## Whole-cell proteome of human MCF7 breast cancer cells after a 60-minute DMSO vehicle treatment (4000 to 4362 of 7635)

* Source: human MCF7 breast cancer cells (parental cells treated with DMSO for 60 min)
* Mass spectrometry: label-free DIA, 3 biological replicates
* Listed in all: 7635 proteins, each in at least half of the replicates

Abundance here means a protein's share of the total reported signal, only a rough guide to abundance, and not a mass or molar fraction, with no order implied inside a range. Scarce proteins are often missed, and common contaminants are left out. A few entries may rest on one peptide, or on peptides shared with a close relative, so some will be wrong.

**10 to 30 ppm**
* AAGAB, Alpha- and gamma-adaptin-binding protein p34
* ABCG2, Broad substrate specificity ATP-binding cassette transporter ABCG2
* ABI2, Abl interactor 2
* ACAD8, Isobutyryl-CoA dehydrogenase, mitochondrial
* ACAP2, Arf-GAP with coiled-coil, ANK repeat and PH domain-containing protein 2
* ACSS2, Acetyl-coenzyme A synthetase, cytoplasmic
* ACYP1, Acylphosphatase-1
* AGMAT, Guanidino acid hydrolase, mitochondrial
* AIDA, Axin interactor, dorsalization-associated protein
* AIFM2, Ferroptosis suppressor protein 1
* AKAP17A, A-kinase anchor protein 17A
* AKAP8L, A-kinase anchor protein 8-like
* AKTIP, AKT-interacting protein
* ALG6, Dolichyl pyrophosphate Man9GlcNAc2 alpha-1,3-glucosyltransferase
* ALG8, Dolichyl pyrophosphate Glc1Man9GlcNAc2 alpha-1,3-glucosyltransferase
* AMMECR1, Nuclear protein AMMECR1
* AP3S2, AP-3 complex subunit sigma-2
* AP4B1, AP-4 complex subunit beta-1
* APOL2, Apolipoprotein L2
* APTX, Aprataxin
* ARFGEF1, Brefeldin A-inhibited guanine nucleotide-exchange protein 1
* ARFIP2, Arfaptin-2
* ARFRP1, ADP-ribosylation factor-related protein 1
* ARHGAP27, Rho GTPase-activating protein 27
* ARHGAP8, Rho GTPase-activating protein 8
* ARID2, AT-rich interactive domain-containing protein 2
* ARK2N, Protein ARK2N
* ARL14EP, ARL14 effector protein
* ARL6IP1, ADP-ribosylation factor-like protein 6-interacting protein 1
* ARNT, Aryl hydrocarbon receptor nuclear translocator
* ASF1B, Histone chaperone ASF1B
* ATAD3B, ATPase family AAA domain-containing protein 3B
* ATG2A, Autophagy-related protein 2 homolog A
* ATG5, Autophagy protein 5
* ATP6V1G1, V-type proton ATPase subunit G 1
* ATRX, Transcriptional regulator ATRX
* BCAS3, BCAS3 microtubule associated cell migration factor
* BCL2L13, Bcl-2-like protein 13
* BOLA3, BolA-like protein 3
* BRCC3, Lys-63-specific deubiquitinase BRCC36
* C1QTNF3, Complement C1q tumor necrosis factor-related protein 3
* C2orf76, UPF0538 protein C2orf76
* C9orf78, Splicing factor C9orf78
* CAMSAP2, Calmodulin-regulated spectrin-associated protein 2
* CARS2, Probable cysteine--tRNA ligase, mitochondrial
* CASP2, Caspase-2
* CBX4, E3 SUMO-protein ligase CBX4
* CCDC134, Coiled-coil domain-containing protein 134
* CCNC, Cyclin-C
* CCND1, G1/S-specific cyclin-D1
* CCNL1, Cyclin-L1
* CCNT1, Cyclin-T1
* CD55, Complement decay-accelerating factor
* CDC40, Pre-mRNA-processing factor 17
* CHAC2, Glutathione-specific gamma-glutamylcyclotransferase 2
* CHCHD1, Small ribosomal subunit protein mS37
* CHCHD2, Coiled-coil-helix-coiled-coil-helix domain-containing protein 2
* CHD1, Chromodomain-helicase-DNA-binding protein 1
* CHEK1, Serine/threonine-protein kinase Chk1
* CLK3, Dual specificity protein kinase CLK3
* CNNM3, Metal transporter CNNM3
* CNOT4, CCR4-NOT transcription complex subunit 4
* CNOT8, CCR4-NOT transcription complex subunit 8
* COL12A1, Collagen alpha-1(XII) chain
* COMMD3, COMM domain-containing protein 3
* COQ7, NADPH-dependent 3-demethoxyubiquinone 3-hydroxylase, mitochondrial
* COQ8A, Atypical kinase COQ8A, mitochondrial
* CPSF4, Cleavage and polyadenylation specificity factor subunit 4
* CRYZL1, Quinone oxidoreductase-like protein 1
* CSNK1G1, Casein kinase I isoform gamma-1
* CTCF, Transcriptional repressor CTCF
* CYB5A, Cytochrome b5
* CYP20A1, Cytochrome P450 20A1
* D2HGDH, D-2-hydroxyglutarate dehydrogenase, mitochondrial
* DCAKD, Dephospho-CoA kinase domain-containing protein
* DCP1A, mRNA-decapping enzyme 1A
* DCP2, m7GpppN-mRNA hydrolase
* DDX10, Probable ATP-dependent RNA helicase DDX10
* DEGS1, Sphingolipid delta(4)-desaturase DES1
* DHRS11, Dehydrogenase/reductase SDR family member 11
* DIAPH2, Protein diaphanous homolog 2
* DIPK2A, Divergent protein kinase domain 2A
* DLGAP5, Disks large-associated protein 5
* DMAC2L, ATP synthase subunit s, mitochondrial
* DNAJB6, DnaJ homolog subfamily B member 6
* DOLPP1, Dolichyldiphosphatase 1
* DPAGT1, UDP-N-acetylglucosamine--dolichyl-phosphate N-acetylglucosaminephosphotransferase
* DPH6, Diphthine--ammonia ligase
* DTWD2, tRNA-uridine aminocarboxypropyltransferase 2
* DUSP11, RNA/RNP complex-1-interacting phosphatase
* DUSP12, Dual specificity protein phosphatase 12
* ECE1, Endothelin-converting enzyme 1
* ECT2, Protein ECT2
* EDRF1, Erythroid differentiation-related factor 1
* EEF1AKMT4, EEF1A lysine methyltransferase 4
* EHBP1, EH domain-binding protein 1
* ELF1, ETS-related transcription factor Elf-1
* ELMOD2, ELMO domain-containing protein 2
* ELOA, Elongin-A
* ELP6, Elongator complex protein 6
* EMC10, ER membrane protein complex subunit 10
* EMC9, ER membrane protein complex subunit 9
* EPHB4, Ephrin type-B receptor 4
* EPN2, Epsin-2
* ERI1, 3'-5' exoribonuclease 1
* ERLEC1, Endoplasmic reticulum lectin 1
* FAM136A, Protein FAM136A
* FAM83B, Protein FAM83B
* FBXO39, F-box only protein 39
* FBXW9, F-box/WD repeat-containing protein 9
* FHIP2A, FHF complex subunit HOOK interacting protein 2A
* FIGNL1, Fidgetin-like protein 1
* FLVCR1, Choline/ethanolamine transporter FLVCR1
* FREM2, FRAS1-related extracellular matrix protein 2
* FUT8, Alpha-(1,6)-fucosyltransferase
* GALC, Galactocerebrosidase
* GDAP1, Ganglioside-induced differentiation-associated protein 1
* GDPD3, Lysophospholipase D GDPD3
* GGA1, ADP-ribosylation factor-binding protein GGA1
* GGA2, ADP-ribosylation factor-binding protein GGA2
* GIGYF2, GRB10-interacting GYF protein 2
* GINS4, DNA replication complex GINS protein SLD5
* GLMN, Glomulin
* GLRX5, Glutaredoxin-related protein 5, mitochondrial
* GNB4, Guanine nucleotide-binding protein subunit beta-4
* GOLGA5, Golgin subfamily A member 5
* GOLGA7, Golgin subfamily A member 7
* GOLGB1, Golgin subfamily B member 1
* GOLPH3L, Golgi phosphoprotein 3-like
* GPATCH2, G patch domain-containing protein 2
* GPN3, GPN-loop GTPase 3
* GREB1, Protein GREB1
* GRIPAP1, GRIP1-associated protein 1
* GTF2E1, General transcription factor IIE subunit 1
* GTF2H4, General transcription factor IIH subunit 4
* GTPBP3, 5-taurinomethyluridine-[tRNA] synthase subunit GTPB3, mitochondrial
* GULP1, PTB domain-containing engulfment adapter protein 1
* GXYLT1, Glucoside xylosyltransferase 1
* HACD2, Very-long-chain (3R)-3-hydroxyacyl-CoA dehydratase 2
* HACL1, 2-hydroxyacyl-CoA lyase 1
* HDAC3, Histone deacetylase 3
* HDAC6, Protein deacetylase HDAC6
* HINT3, Adenosine 5'-monophosphoramidase HINT3
* HS2ST1, Heparan sulfate 2-O-sulfotransferase 1
* HUS1, Checkpoint protein HUS1
* ICMT, Protein-S-isoprenylcysteine O-methyltransferase
* IFIT1, Antiviral innate immune response effector IFIT1
* IGSF8, Immunoglobulin superfamily member 8
* IMPA2, Inositol monophosphatase 2
* INTS15, Integrator complex subunit 15
* ISCA1, Iron-sulfur cluster assembly 1 homolog, mitochondrial
* ITFG1, T-cell immunomodulatory protein
* KAT8, Histone acetyltransferase KAT8
* KCT2, Keratinocyte-associated transmembrane protein 2
* KDM1B, Lysine-specific histone demethylase 2
* KIF15, Kinesin-like protein KIF15
* KIFAP3, Kinesin-associated protein 3
* KIN, DNA/RNA-binding protein KIN17
* KRTCAP2, Dolichyl-diphosphooligosaccharide--protein glycosyltransferase subunit KCP2
* LDHD, Probable D-lactate dehydrogenase, mitochondrial
* LENG9, Leukocyte receptor cluster member 9
* LGALS8, Galectin-8
* LGMN, Legumain
* LLPH, Protein LLP homolog
* LRP10, Low-density lipoprotein receptor-related protein 10
* LRRC1, Leucine-rich repeat-containing protein 1
* LYSMD2, LysM and putative peptidoglycan-binding domain-containing protein 2
* LZIC, Protein LZIC
* MAN1A2, Mannosyl-oligosaccharide 1,2-alpha-mannosidase IB
* MAN2A2, Alpha-mannosidase 2x
* MAN2C1, Alpha-mannosidase 2C1
* MAU2, MAU2 chromatid cohesion factor homolog
* MCL1, Induced myeloid leukemia cell differentiation protein Mcl-1
* MCM10, Protein MCM10 homolog
* MEAF6, Chromatin modification-related protein MEAF6
* MED19, Mediator of RNA polymerase II transcription subunit 19
* MED27, Mediator of RNA polymerase II transcription subunit 27
* MEF2B, Myocyte-specific enhancer factor 2B
* MEST, Mesoderm-specific transcript homolog protein
* MGAT5, Alpha-1,6-mannosylglycoprotein 6-beta-N-acetylglucosaminyltransferase A
* MGME1, Mitochondrial genome maintenance exonuclease 1
* MICAL3, [F-actin]-monooxygenase MICAL3
* MICU1, Calcium uptake protein 1, mitochondrial
* MLLT1, Protein ENL
* MLST8, Target of rapamycin complex subunit LST8
* MOSPD2, Motile sperm domain-containing protein 2
* MPHOSPH6, M-phase phosphoprotein 6
* MRM1, rRNA methyltransferase 1, mitochondrial
* MRPL32, Large ribosomal subunit protein bL32m
* MRPL50, Large ribosomal subunit protein mL50
* MRPL51, Large ribosomal subunit protein mL51
* MRS2, Magnesium transporter MRS2 homolog, mitochondrial
* MSRB2, Methionine-R-sulfoxide reductase B2, mitochondrial
* MT-ATP8, ATP synthase F(0) complex subunit 8
* MTMR4, Phosphatidylinositol-3,5-bisphosphate 3-phosphatase MTMR4
* MTRR, Methionine synthase reductase
* MYO19, Unconventional myosin-XIX
* MYO5B, Unconventional myosin-Vb
* NAA16, N-alpha-acetyltransferase 16, NatA auxiliary subunit
* NAAA, N-acylethanolamine-hydrolyzing acid amidase
* NAGA, Alpha-N-acetylgalactosaminidase
* NDUFAB1, Acyl carrier protein, mitochondrial
* NDUFAF1, Complex I intermediate-associated protein 30, mitochondrial
* NEDD4, E3 ubiquitin-protein ligase NEDD4
* NEIL2, Endonuclease 8-like 2
* NFATC2IP, NFATC2-interacting protein
* NFKBIB, NF-kappa-B inhibitor beta
* NFXL1, NF-X1-type zinc finger protein NFXL1
* NIT1, Deaminated glutathione amidase
* NMRK1, Nicotinamide riboside kinase 1
* NOM1, Nucleolar MIF4G domain-containing protein 1
* NOPCHAP1, NOP protein chaperone 1
* NPY1R, Neuropeptide Y receptor type 1
* NSMCE1, Non-structural maintenance of chromosomes element 1 homolog
* NUB1, NEDD8 ultimate buster 1
* NUF2, Kinetochore protein Nuf2
* NUMB, Protein numb homolog
* NUSAP1, Nucleolar and spindle-associated protein 1
* NVL, Nuclear valosin-containing protein-like
* OARD1, ADP-ribose glycohydrolase OARD1
* OPA3, Optic atrophy 3 protein
* OSBPL11, Oxysterol-binding protein-related protein 11
* OTOF, Otoferlin
* OXNAD1, Oxidoreductase NAD-binding domain-containing protein 1
* OXSM, 3-oxoacyl-[acyl-carrier-protein] synthase, mitochondrial
* PANK4, 4'-phosphopantetheine phosphatase
* PARS2, Probable proline--tRNA ligase, mitochondrial
* PCBP3, Poly(rC)-binding protein 3
* PDZD11, PDZ domain-containing protein 11
* PEF1, Peflin
* PEX3, Peroxisomal biogenesis factor 3
* PHF8, Histone lysine demethylase PHF8
* PICK1, PRKCA-binding protein
* PIH1D1, PIH1 domain-containing protein 1
* PLA2G15, Lysosomal phospholipase A and acyltransferase
* POGK, Pogo transposable element with KRAB domain
* POLR1F, DNA-directed RNA polymerase I subunit RPA43
* POLR3D, DNA-directed RNA polymerase III subunit RPC4
* PPHLN1, Periphilin-1
* PPIE, Peptidyl-prolyl cis-trans isomerase E
* PPM1H, Protein phosphatase 1H
* PPP4R2, Serine/threonine-protein phosphatase 4 regulatory subunit 2
* PPP4R3B, Serine/threonine-protein phosphatase 4 regulatory subunit 3B
* PPP6R1, Serine/threonine-protein phosphatase 6 regulatory subunit 1
* PRDM13, PR domain zinc finger protein 13
* PRKRIP1, PRKR-interacting protein 1
* PRMT7, Protein arginine N-methyltransferase 7
* PRRC2B, Protein PRRC2B
* PSMB9, Proteasome subunit beta type-9
* PTBP2, Polypyrimidine tract-binding protein 2
* PTDSS2, Phosphatidylserine synthase 2
* PTEN, Phosphatidylinositol 3,4,5-trisphosphate 3-phosphatase and dual-specificity protein phosphatase PTEN
* PTPRK, Receptor-type tyrosine-protein phosphatase kappa
* PTRH1, Peptidyl-tRNA hydrolase
* PTRHD1, Putative peptidyl-tRNA hydrolase PTRHD1
* PYGM, Glycogen phosphorylase, muscle form
* PYROXD2, Pyridine nucleotide-disulfide oxidoreductase domain-containing protein 2
* Q6ZUT4, Putative uncharacterized protein FLJ43343
* RAB6B, Ras-related protein Rab-6B
* RABEPK, Rab9 effector protein with kelch motifs
* RAD1, Cell cycle checkpoint protein RAD1
* RANBP10, Ran-binding protein 10
* RETSAT, All-trans-retinol 13,14-reductase
* RHOF, Rho-related GTP-binding protein RhoF
* RIOX1, Ribosomal oxygenase 1
* RLIG1, RNA ligase 1
* RMI2, RecQ-mediated genome instability protein 2
* RNASEH2B, Ribonuclease H2 subunit B
* RNASEH2C, Ribonuclease H2 subunit C
* ROCK1, Rho-associated protein kinase 1
* RPP25, Ribonuclease P protein subunit p25
* RPS6KA4, Ribosomal protein S6 kinase alpha-4
* RRN3, RNA polymerase I-specific transcription initiation factor RRN3
* RSL24D1, Probable ribosome biogenesis protein RLP24
* RTN4IP1, NAD(P)H oxidoreductase RTN4IP1, mitochondrial
* RWDD1, RWD domain-containing protein 1
* S100A8, Protein S100-A8
* SCAF1, Splicing factor, arginine/serine-rich 19
* SCPEP1, Retinoid-inducible serine carboxypeptidase
* SCRN2, Secernin-2
* SDF4, 45 kDa calcium-binding protein
* SELENOS, Selenoprotein S
* SERINC1, Serine incorporator 1
* SERPINB9, Serpin B9
* SETDB1, Histone-lysine N-methyltransferase SETDB1
* SH3GLB1, Endophilin-B1
* SLC12A9, Solute carrier family 12 member 9
* SLC30A6, Zinc transporter 6
* SLC35F6, Solute carrier family 35 member F6
* SLC7A2, Cationic amino acid transporter 2
* SLC7A6, Y+L amino acid transporter 2
* SMAD2, Mothers against decapentaplegic homolog 2
* SMDT1, Essential MCU regulator, mitochondrial
* SMG1, Serine/threonine-protein kinase SMG1
* SMG9, Nonsense-mediated mRNA decay factor SMG9
* SOAT1, Sterol O-acyltransferase 1
* SPC24, Kinetochore protein Spc24
* SPDEF, SAM pointed domain-containing Ets transcription factor
* SPHK1, Sphingosine kinase 1
* SPPL2A, Signal peptide peptidase-like 2A
* SPPL2C, Signal peptide peptidase-like 2C
* SPTSSB, Serine palmitoyltransferase small subunit B
* SRGAP2, SLIT-ROBO Rho GTPase-activating protein 2
* STAM2, Signal transducing adapter molecule 2
* STAU2, Double-stranded RNA-binding protein Staufen homolog 2
* STMN3, Stathmin-3
* STXBP1, Syntaxin-binding protein 1
* SUGP2, SURP and G-patch domain-containing protein 2
* SUMF1, Formylglycine-generating enzyme
* SUZ12, Polycomb protein SUZ12
* SWAP70, Switch-associated protein 70
* SYNE2, Nesprin-2
* SYS1, Protein SYS1 homolog
* SYT12, Synaptotagmin-12
* TAF12, Transcription initiation factor TFIID subunit 12
* TAOK2, Serine/threonine-protein kinase TAO2
* TASOR, Protein TASOR
* TCIRG1, V-type proton ATPase 116 kDa subunit a 3
* TEAD1, Transcriptional enhancer factor TEF-1
* TENM3, Teneurin-3
* TERT, Telomerase reverse transcriptase
* TFIP11, Tuftelin-interacting protein 11
* THAP11, THAP domain-containing protein 11
* TIMMDC1, Complex I assembly factor TIMMDC1, mitochondrial
* TIMP3, Metalloproteinase inhibitor 3
* TLCD1, TLC domain-containing protein 1
* TMBIM6, Bax inhibitor 1
* TMED3, Transmembrane emp24 domain-containing protein 3
* TMEM120A, Transmembrane protein 120A
* TMEM128, Transmembrane protein 128
* TMEM259, Membralin
* TMEM68, DGAT1/2-independent enzyme synthesizing storage lipids
* TMT1A, Thiol S-methyltransferase TMT1A
* TP53I11, Tumor protein p53-inducible protein 11
* TRIM3, Tripartite motif-containing protein 3
* TRIO, Triple functional domain protein
* TRMT10A, tRNA methyltransferase 10 homolog A
* TRPM4, Transient receptor potential cation channel subfamily M member 4
* TRUB2, Pseudouridylate synthase TRUB2, mitochondrial
* TSEN2, tRNA-splicing endonuclease subunit Sen2
* TSPAN14, Tetraspanin-14
* TSPAN15, Tetraspanin-15
* UBL4A, Ubiquitin-like protein 4A
* UBR1, E3 ubiquitin-protein ligase UBR1
* UNC13D, Protein unc-13 homolog D
* USP4, Ubiquitin carboxyl-terminal hydrolase 4
* USP48, Ubiquitin carboxyl-terminal hydrolase 48
* VARS2, Valine--tRNA ligase, mitochondrial
* VKORC1, Vitamin K epoxide reductase complex subunit 1
* VPS28, Vacuolar protein sorting-associated protein 28 homolog
* VPS50, Syndetin
* VPS8, Vacuolar protein sorting-associated protein 8 homolog
* WIPI2, WD repeat domain phosphoinositide-interacting protein 2
* XRCC3, DNA repair protein XRCC3
* XYLT2, Xylosyltransferase 2
* ZDHHC13, Palmitoyltransferase ZDHHC13
* ZDHHC20, Palmitoyltransferase ZDHHC20
* ZFAND1, AN1-type zinc finger protein 1
* ZFP91, E3 ubiquitin-protein ligase ZFP91
* ZFTRAF1, Zinc finger TRAF-type-containing protein 1
* ZGPAT, Zinc finger CCCH-type with G patch domain-containing protein
* ZNF428, Zinc finger protein 428
* ZNF579, Zinc finger protein 579